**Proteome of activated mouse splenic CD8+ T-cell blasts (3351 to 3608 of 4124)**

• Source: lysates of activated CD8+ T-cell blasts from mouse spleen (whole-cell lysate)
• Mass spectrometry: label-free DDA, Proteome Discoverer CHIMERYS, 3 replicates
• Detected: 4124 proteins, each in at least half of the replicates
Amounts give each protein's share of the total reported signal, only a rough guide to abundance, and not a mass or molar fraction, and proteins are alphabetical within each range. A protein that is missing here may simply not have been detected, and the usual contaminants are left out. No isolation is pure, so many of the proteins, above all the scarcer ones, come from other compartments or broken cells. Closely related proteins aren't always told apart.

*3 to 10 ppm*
• Acyl-coenzyme A thioesterase 8 (Acot8) | usual location: peroxisome
• Malonate--CoA ligase ACSF3, mitochondrial (Acsf3) | usual location: mitochondrion
• Aldehyde dehydrogenase family 3 member A2 (Aldh3a2) | usual location: membrane and microsome membrane
• Activating molecule in BECN1-regulated autophagy protein 1 (Ambra1) | usual location: endoplasmic reticulum and cytoplasm
• Anoctamin-6 (Ano6) | usual location: cell membrane
• Methylthioribulose-1-phosphate dehydratase (Apip) | usual location: cytoplasm
• Brefeldin A-inhibited guanine nucleotide-exchange protein 1 (Arfgef1) | usual location: cytoplasm and perinuclear region
• Brefeldin A-inhibited guanine nucleotide-exchange protein 2 (Arfgef2) | usual location: cytoplasm and membrane
• AT-rich interactive domain-containing protein 2 (Arid2) | usual location: nucleus
• Armadillo repeat-containing protein 1 (Armc1) | usual location: cytoplasm and mitochondrion
• Activating signal cointegrator 1 complex subunit 3 (Ascc3) | usual location: nucleus and cytoplasm
• Arginyl-tRNA--protein transferase 1 (Ate1) | usual location: nucleus and cytoplasm
• Phospholipid-transporting ATPase VA (Atp10a) | usual location: cell membrane and endoplasmic reticulum
• V-type proton ATPase subunit F (Atp6v1f) | usual location: cytoplasmic vesicle and secretory vesicle
• Probable phospholipid-transporting ATPase IIB (Atp9b) | usual location: Golgi
• Beta-1,3-galactosyltransferase 6 (B3galt6) | usual location: Golgi
• BAG family molecular chaperone regulator 1 (Bag1) | usual location: nucleus and cytoplasm
• BMP-2-inducible protein kinase (Bmp2k) | usual location: nucleus
• 3'(2'),5'-bisphosphate nucleotidase 1 (Bpnt1)
• Integrator complex assembly factor BRAT1 (Brat1) | usual location: nucleus and cytoplasm
• Bromodomain-containing protein 2 (Brd2) | usual location: nucleus and chromosome
• Coiled-coil domain-containing protein 22 (Ccdc22) | usual location: endosome and cytoplasm
• Coiled-coil domain-containing protein 93 (Ccdc93) | usual location: early endosome
• C-C motif chemokine 1 (Ccl1)
• C-C chemokine receptor type 8 (Ccr8) | usual location: cell membrane
• Immunoglobulin superfamily member 2 (Cd101) | usual location: membrane
• Cell division cycle-associated 7-like protein (Cdca7l) | usual location: cytoplasm and nucleus
• Cell surface hyaluronidase (Cemip2) | usual location: cell membrane
• Inhibitor of nuclear factor kappa-B kinase subunit alpha (Chuk) | usual location: cytoplasm and nucleus
• Creatine kinase U-type, mitochondrial (Ckmt1) | usual location: mitochondrion
• C-type lectin domain family 2 member D (Clec2d) | usual location: cell membrane
• CCR4-NOT transcription complex subunit 8 (Cnot8) | usual location: cytoplasm and nucleus
• Cytochrome c oxidase assembly factor 7 (Coa7) | usual location: mitochondrion
• Carboxypeptidase M (Cpm) | usual location: cell membrane
• Cystatin-F (Cst7) | usual location: secreted
• CST complex subunit CTC1 (Ctc1) | usual location: nucleus and chromosome
• Protein CTLA-2-alpha (Ctla2a) | usual location: secreted
• Catenin alpha-1 (Ctnna1) | usual location: cytoplasm and cytoskeleton
• NADH-cytochrome b5 reductase 1 (Cyb5r1) | usual location: membrane
• Cytochrome b5 reductase 4 (Cyb5r4) | usual location: endoplasmic reticulum
• Disheveled-associated activator of morphogenesis 1 (Daam1) | usual location: cytoplasm and cytoskeleton
• Dystroglycan 1 (Dag1) | usual location: secreted and extracellular space
• Lariat debranching enzyme (Dbr1) | usual location: nucleus
• Lipoamide acyltransferase component of branched-chain alpha-keto acid dehydrogenase complex, mitochondrial (Dbt) | usual location: mitochondrion
• DDB1- and CUL4-associated factor 7 (Dcaf7) | usual location: cytoplasm and nucleus
• ATP-dependent RNA helicase DHX33 (Dhx33) | usual location: nucleus and nucleolus
• Diablo IAP-binding mitochondrial protein (Diablo) | usual location: mitochondrion and cytoplasm
• Protein diaphanous homolog 3 (Diaph3) | usual location: cytoplasm and nucleus
• Death-inducer obliterator 1 (Dido1) | usual location: cytoplasm and nucleus
• DIS3-like exonuclease 2 (Dis3l2) | usual location: cytoplasm and p-body
• DnaJ homolog subfamily C member 5 (Dnajc5) | usual location: cytoplasm and cytosol
• Protein C-mannosyl-transferase DPY19L3 (Dpy19l3) | usual location: endoplasmic reticulum
• Dystrobrevin beta (Dtnb) | usual location: cytoplasm and postsynaptic density
• Ethylmalonyl-CoA decarboxylase (Echdc1) | usual location: cytoplasm and cytosol
• Evolutionarily conserved signaling intermediate in Toll pathway, mitochondrial (Ecsit) | usual location: cytoplasm and nucleus
• E3 SUMO-protein ligase EGR2 (Egr2) | usual location: nucleus
• Early growth response protein 3 (Egr3) | usual location: nucleus
• EARP and GARP complex-interacting protein 1 (Eipr1) | usual location: Golgi
• RNA polymerase II elongation factor ELL (Ell) | usual location: nucleus and cajal body
• Ectonucleoside triphosphate diphosphohydrolase 5 (Entpd5) | usual location: endoplasmic reticulum and secreted
• Ephrin type-B receptor 2 (Ephb2) | usual location: cell membrane and cell projection
• GTPase Era, mitochondrial (Eral1) | usual location: mitochondrion
• Electron transfer flavoprotein-ubiquinone oxidoreductase, mitochondrial (Etfdh) | usual location: mitochondrion
• Protein EVI2B (Evi2b) | usual location: membrane
• Protein FAM91A1 (Fam91a1) | usual location: Golgi and cytoplasmic vesicle
• F-box only protein 28 (Fbxo28) | usual location: chromosome and centromere
• rRNA-processing protein FCF1 homolog (Fcf1) | usual location: nucleus and nucleolus
• Choline/ethanolamine transporter FLVCR1 (Flvcr1) | usual location: cell membrane and mitochondrion
• Fos-related antigen 2 (Fosl2) | usual location: nucleus
• Alpha-(1,6)-fucosyltransferase (Fut8) | usual location: Golgi
• N-acetylgalactosamine-6-sulfatase (Galns) | usual location: lysosome
• Polypeptide N-acetylgalactosaminyltransferase 2 (Galnt2) | usual location: Golgi and secreted
• DNA replication complex GINS protein PSF1 (Gins1) | usual location: nucleus and chromosome
• DNA replication complex GINS protein PSF3 (Gins3) | usual location: nucleus and chromosome
• PDZ domain-containing protein GIPC1 (Gipc1) | usual location: cytoplasm and membrane
• Glioma pathogenesis-related protein 1 (Glipr1) | usual location: membrane
• Glucocorticoid modulatory element-binding protein 2 (Gmeb2) | usual location: nucleus and cytoplasm
• Golgin subfamily A member 5 (Golga5) | usual location: Golgi
• GPI-anchor transamidase component GPAA1 (Gpaa1) | usual location: endoplasmic reticulum
• Gephyrin (Gphn) | usual location: postsynaptic cell membrane and cell membrane
• General transcription factor IIE subunit 2 (Gtf2e2) | usual location: nucleus
• General transcription factor 3C polypeptide 4 (Gtf3c4) | usual location: nucleus
• Haloacid dehalogenase-like hydrolase domain-containing protein 2 (Hdhd2)
• Protein HEG homolog 1 (Heg1) | usual location: cell membrane and cell junction
• Hypermethylated in cancer 2 protein (Hic2) | usual location: nucleus
• High mobility group nucleosome-binding domain-containing protein 5 (Hmgn5) | usual location: nucleus
• 11-beta-hydroxysteroid dehydrogenase 1 (Hsd11b1) | usual location: endoplasmic reticulum
• Serine protease HTRA4 (Htra4) | usual location: secreted
• Hyccin (Hycc1) | usual location: cytoplasm and cytosol
• Isocitrate dehydrogenase [NADP] cytoplasmic (Idh1) | usual location: cytoplasm and cytosol
• Interferon-activable protein 203 (Ifi203) | usual location: nucleus
• Integrator complex subunit 6 (Ints6) | usual location: nucleus and chromosome
• Integrator complex subunit 8 (Ints8) | usual location: nucleus and chromosome
• Importin-8 (Ipo8) | usual location: cytoplasm and nucleus
• Integrin alpha-3 (Itga3) | usual location: cell membrane and cell projection
• Integrin alpha-E (Itgae) | usual location: membrane
• Transcription factor JunB (Junb) | usual location: nucleus
• KAT8 regulatory NSL complex subunit 1 (Kansl1) | usual location: nucleus and chromosome
• Katanin p80 WD40 repeat-containing subunit B1 (Katnb1) | usual location: cytoplasm and cytoskeleton
• Lysine-specific demethylase 3B (Kdm3b) | usual location: nucleus
• DNA/RNA-binding protein KIN17 (Kin) | usual location: nucleus and cytoplasm
• Lysocardiolipin acyltransferase 1 (Lclat1) | usual location: endoplasmic reticulum
• Protein C1orf43 homolog (Ltap1) | usual location: membrane and Golgi
• Leukotriene B4 receptor 1 (Ltb4r) | usual location: cell membrane
• Leucine zipper protein 1 (Luzp1) | usual location: cytoplasm and cytoskeleton
• Mitogen-activated protein kinase kinase kinase 5 (Map3k5) | usual location: cytoplasm and endoplasmic reticulum
• Mitogen-activated protein kinase kinase kinase kinase 4 (Map4k4) | usual location: cytoplasm
• Microtubule-associated protein RP/EB family member 2 (Mapre2) | usual location: cytoplasm and cytoskeleton
• Membrane-bound acylglycerophosphatidylinositol O-acyltransferase MBOAT7 (Mboat7) | usual location: endoplasmic reticulum
• Methylcrotonoyl-CoA carboxylase subunit alpha, mitochondrial (Mccc1) | usual location: mitochondrion
• Protein MCM10 homolog (Mcm10) | usual location: nucleus
• MTOR-associated protein MEAK7 (Meak7) | usual location: membrane and cytoplasm
• Mediator of RNA polymerase II transcription subunit 1 (Med1) | usual location: nucleus
• Menin (Men1) | usual location: nucleus
• 7SK snRNA methylphosphate capping enzyme (Mepce) | usual location: nucleus
• Transport and Golgi organization protein 1 homolog (Mia3) | usual location: endoplasmic reticulum
• Mitochondrial intermediate peptidase (Mipep) | usual location: mitochondrion
• MOB kinase activator 3A (Mob3a)
• Mitochondrial pyruvate carrier 2 (Mpc2) | usual location: mitochondrion
• Large ribosomal subunit protein uL16m (Mrpl16) | usual location: mitochondrion
• Large ribosomal subunit protein uL23m (Mrpl23) | usual location: mitochondrion
• Large ribosomal subunit protein bL28m (Mrpl28) | usual location: mitochondrion
• Large ribosomal subunit protein mL38 (Mrpl38) | usual location: mitochondrion
• Large ribosomal subunit protein mL40 (Mrpl40) | usual location: mitochondrion
• Large ribosomal subunit protein mL43 (Mrpl43) | usual location: mitochondrion
• Large ribosomal subunit protein mL44 (Mrpl44) | usual location: mitochondrion
• Large ribosomal subunit protein uL29m (Mrpl47) | usual location: mitochondrion
• Small ribosomal subunit protein bS21m (Mrps21) | usual location: mitochondrion
• Small ribosomal subunit protein mS33 (Mrps33) | usual location: mitochondrion
• Membrane-spanning 4-domains subfamily A member 6B (Ms4a6b) | usual location: membrane
• NADH-ubiquinone oxidoreductase chain 5 (Mtnd5) | usual location: mitochondrion
• Metaxin-2 (Mtx2) | usual location: mitochondrion
• Multivesicular body subunit 12A (Mvb12a) | usual location: cytoplasm and cytoskeleton
• Unconventional myosin-Vb (Myo5b) | usual location: cytoplasm
• N-alpha-acetyltransferase 20 (Naa20) | usual location: cytoplasm and nucleus
• Acyl carrier protein, mitochondrial (Ndufab1) | usual location: mitochondrion
• NADH dehydrogenase [ubiquinone] 1 beta subcomplex subunit 7 (Ndufb7) | usual location: mitochondrion
• Neurofibromin (Nf1) | usual location: nucleus and nucleolus
• NF-kappa-B inhibitor beta (Nfkbib) | usual location: cytoplasm and nucleus
• Nicotinamide/nicotinic acid mononucleotide adenylyltransferase 1 (Nmnat1) | usual location: nucleus and cytoplasm
• Nitric oxide-associated protein 1 (Noa1) | usual location: mitochondrion
• Neuropilin-1 (Nrp1) | usual location: mitochondrion and cell membrane
• Non-structural maintenance of chromosomes element 1 homolog (Nsmce1) | usual location: nucleus and chromosome
• 28S rRNA (cytosine-C(5))-methyltransferase (Nsun5) | usual location: nucleus and nucleolus
• Diphosphoinositol polyphosphate phosphohydrolase 1 (Nudt3) | usual location: cytoplasm and nucleus
• Mitochondrial inner membrane protein OXA1L (Oxa1l) | usual location: mitochondrion
• Prolyl 4-hydroxylase subunit alpha-2 (P4ha2) | usual location: endoplasmic reticulum
• Poly(ADP-ribose) glycohydrolase (Parg) | usual location: nucleus
• Pre-mRNA cleavage complex 2 protein Pcf11 (Pcf11) | usual location: nucleus
• mRNA (2'-O-methyladenosine-N(6)-)-methyltransferase (Pcif1) | usual location: nucleus
• Programmed cell death protein 2 (Pdcd2) | usual location: nucleus
• Pyruvate dehydrogenase protein X component, mitochondrial (Pdhx) | usual location: mitochondrion
• Astrocytic phosphoprotein PEA-15 (Pea15) | usual location: cytoplasm
• Platelet endothelial cell adhesion molecule (Pecam1) | usual location: cell membrane and membrane raft
• Protein pelota homolog (Pelo) | usual location: cytoplasm
• GPI-anchor transamidase (Pigk) | usual location: endoplasmic reticulum
• PIH1 domain-containing protein 1 (Pih1d1) | usual location: nucleus
• Phosphoinositide 3-kinase regulatory subunit 4 (Pik3r4) | usual location: late endosome and cytoplasmic vesicle
• Phosphatidylinositol 5-phosphate 4-kinase type-2 gamma (Pip4k2c) | usual location: endoplasmic reticulum and cytoplasm
• Phospholipase A and acyltransferase 3 (Plaat3) | usual location: cell membrane and cytoplasm
• Putative phospholipase B-like 2 (Plbd2) | usual location: lysosome
• GDP-fucose protein O-fucosyltransferase 2 (Pofut2) | usual location: endoplasmic reticulum and Golgi
• DNA polymerase beta (Polb) | usual location: nucleus and cytoplasm
• DNA polymerase epsilon subunit 2 (Pole2) | usual location: nucleus
• DNA polymerase subunit gamma-1 (Polg) | usual location: mitochondrion
• DNA-directed RNA polymerase II subunit RPB11 (Polr2j) | usual location: nucleus
• Nuclear envelope pore membrane protein POM 121 (Pom121) | usual location: nucleus and nuclear pore complex
• POU domain, class 2, transcription factor 1 (Pou2f1) | usual location: nucleus
• Protein phosphatase 1B (Ppm1b) | usual location: cytoplasm and cytosol
• Serine/threonine-protein phosphatase 2B catalytic subunit gamma isoform (Ppp3cc) | usual location: mitochondrion
• Palmitoyl-protein thioesterase 1 (Ppt1) | usual location: lysosome and secreted
• Pre-mRNA-splicing factor 38B (Prpf38b) | usual location: nucleus
• Pentatricopeptide repeat-containing protein 2, mitochondrial (Ptcd2) | usual location: mitochondrion
• Protein tyrosine phosphatase type IVA 3 (Ptp4a3) | usual location: cell membrane and early endosome
• Phosphatidylglycerophosphatase and protein-tyrosine phosphatase 1 (Ptpmt1) | usual location: mitochondrion
• Tyrosine-protein phosphatase non-receptor type 9 (Ptpn9) | usual location: cytoplasm
• Uncharacterized protein C11orf98 homolog (Q9D937)
• Rab11 family-interacting protein 1 (Rab11fip1) | usual location: recycling endosome and cytoplasmic vesicle
• Rab3 GTPase-activating protein non-catalytic subunit (Rab3gap2) | usual location: cytoplasm and endoplasmic reticulum
• Ras-related protein Rap-2b (Rap2b) | usual location: recycling endosome membrane
• RNA-binding protein 7 (Rbm7) | usual location: nucleus and nucleoplasm
• Reticulocalbin-1 (Rcn1) | usual location: endoplasmic reticulum
• Required for excision 1-B domain-containing protein (Rex1bd)
• E3 ubiquitin-protein ligase RLIM (Rlim) | usual location: nucleus
• E3 ubiquitin-protein ligase RNF149 (Rnf149) | usual location: membrane
• mRNA-capping enzyme (Rngtt) | usual location: nucleus
• Ribosomal RNA-processing protein 8 (Rrp8) | usual location: nucleus and nucleolus
• Protein RUFY3 (Rufy3) | usual location: cytoplasm and endomembrane system
• Sacsin (Sacs) | usual location: cytoplasm
• SR-related and CTD-associated factor 4 (Scaf4) | usual location: nucleus
• Scinderin (Scin) | usual location: cytoplasm and cytoskeleton
• Protein SCO2 homolog, mitochondrial (Sco2) | usual location: mitochondrion
• Epimerase family protein SDR39U1 (Sdr39u1)
• Protein transport protein Sec16A (Sec16a) | usual location: endoplasmic reticulum and Golgi
• Protein sel-1 homolog 1 (Sel1l) | usual location: endoplasmic reticulum
• Methanethiol oxidase (Selenbp1) | usual location: nucleus and cytoplasm
• Thioredoxin reductase-like selenoprotein T (Selenot) | usual location: endoplasmic reticulum
• Swi5-dependent recombination DNA repair protein 1 homolog (Sfr1) | usual location: nucleus
• SHC-transforming protein 1 (Shc1) | usual location: cytoplasm and cell junction
• Signaling lymphocytic activation molecule (Slamf1) | usual location: cell membrane
• Natural resistance-associated macrophage protein 2 (Slc11a2) | usual location: Golgi and early endosome membrane
• Solute carrier organic anion transporter family member 3A1 (Slco3a1) | usual location: basolateral cell membrane and apical cell membrane
• Stromal membrane-associated protein 1 (Smap1) | usual location: cell membrane
• SWI/SNF-related matrix-associated actin-dependent regulator of chromatin subfamily D member 1 (Smarcd1) | usual location: nucleus
• Survival of motor neuron-related-splicing factor 30 (Smndc1) | usual location: nucleus and cajal body
• Histone-lysine N-methyltransferase SMYD3 (Smyd3) | usual location: cytoplasm and nucleus
• Smad nuclear-interacting protein 1 (Snip1) | usual location: nucleus
• Sterol O-acyltransferase 1 (Soat1) | usual location: endoplasmic reticulum
• Sperm-associated antigen 7 (Spag7) | usual location: nucleus
• Kinetochore protein Spc24 (Spc24) | usual location: nucleus and chromosome
• Translocon-associated protein subunit gamma (Ssr3) | usual location: endoplasmic reticulum
• StAR-related lipid transfer protein 4 (Stard4)
• Double-stranded RNA-binding protein Staufen homolog 1 (Stau1) | usual location: cytoplasm and rough endoplasmic reticulum
• Striatin-4 (Strn4) | usual location: cytoplasm and membrane
• Steryl-sulfatase (Sts) | usual location: microsome membrane and endoplasmic reticulum
• Syntaxin-11 (Stx11) | usual location: membrane and Golgi
• Syntaxin-17 (Stx17) | usual location: endoplasmic reticulum and smooth endoplasmic reticulum membrane
• Surfeit locus protein 2 (Surf2)
• Synaptojanin-2-binding protein (Synj2bp) | usual location: mitochondrion and cytoplasm
• Synaptophysin-like protein 1 (Sypl1) | usual location: cytoplasmic vesicle membrane and melanosome
• T-cell activation Rho GTPase-activating protein (Tagap)
• TBC1 domain family member 1 (Tbc1d1) | usual location: nucleus
• Triokinase/FMN cyclase (Tkfc)
• Transmembrane protein 87A (Tmem87a) | usual location: cell membrane and Golgi
• Sigma intracellular receptor 2 (Tmem97) | usual location: rough endoplasmic reticulum membrane and nucleus
• Tumor necrosis factor receptor superfamily member 4 (Tnfrsf4) | usual location: membrane
• Tumor necrosis factor ligand superfamily member 4 (Tnfsf4) | usual location: membrane
• TNFAIP3-interacting protein 1 (Tnip1) | usual location: cytoplasm and nucleus
• EKC/KEOPS complex subunit Tp53rkb (Tp53rkb) | usual location: nucleus
• EKC/KEOPS complex subunit Tprkb (Tprkb) | usual location: cytoplasm and cytosol
• T-cell receptor alpha chain constant (Trac) | usual location: cell membrane
• Trafficking protein particle complex subunit 4 (Trappc4) | usual location: postsynaptic cell membrane and Golgi
• Three-prime repair exonuclease 1 (Trex1) | usual location: nucleus and cytoplasm
• Tripartite motif-containing protein 12A (Trim12a) | usual location: cytoplasm
• Tripartite motif-containing protein 30A (Trim30a) | usual location: cytoplasm and nucleus
• E3 ubiquitin-protein ligase TRIM32 (Trim32) | usual location: cytoplasm
• E3 ubiquitin-protein ligase TRIM34A (Trim34a) | usual location: cytoplasm and mitochondrion
• E3 ubiquitin-protein ligase TRIM56 (Trim56) | usual location: cytoplasm
• Tetratricopeptide repeat protein 1 (Ttc1)
• Transcription termination factor 2 (Ttf2) | usual location: cytoplasm and nucleus
• Speckle targeted PIP5K1A-regulated poly(A) polymerase (Tut1) | usual location: nucleus and nucleolus
• Ubiquitin-conjugating enzyme E2 B (Ube2b) | usual location: cell membrane and nucleus
• Ubiquitin-conjugating enzyme E2 D2 (Ube2d2)
• Ubiquitin-conjugating enzyme E2 G1 (Ube2g1)
• Putative E3 ubiquitin-protein ligase UBR7 (Ubr7)
• UBX domain-containing protein 4 (Ubxn4) | usual location: endoplasmic reticulum and nucleus
• Upstream stimulatory factor 2 (Usf2) | usual location: nucleus
• Vesicle-associated membrane protein 3 (Vamp3) | usual location: early endosome membrane and recycling endosome membrane
• Intermembrane lipid transfer protein VPS13C (Vps13c) | usual location: mitochondrion and lipid droplet
• Vacuolar protein sorting-associated protein 18 homolog (Vps18) | usual location: late endosome membrane and lysosome
• V-type immunoglobulin domain-containing suppressor of T-cell activation (Vsir) | usual location: cell membrane
• WD repeat and FYVE domain-containing protein 1 (Wdfy1) | usual location: early endosome
• WD repeat-containing protein 55 (Wdr55) | usual location: nucleus and nucleolus
• Integrator complex assembly factor WDR73 (Wdr73) | usual location: cytoplasm and cytoskeleton
• Protein YIPF4 (Yipf4) | usual location: Golgi
• YTH domain-containing family protein 3 (Ythdf3) | usual location: cytoplasm and cytosol
• Palmitoyltransferase ZDHHC13 (Zdhhc13) | usual location: Golgi and cytoplasmic vesicle membrane
• Zinc finger matrin-type protein 2 (Zmat2) | usual location: nucleus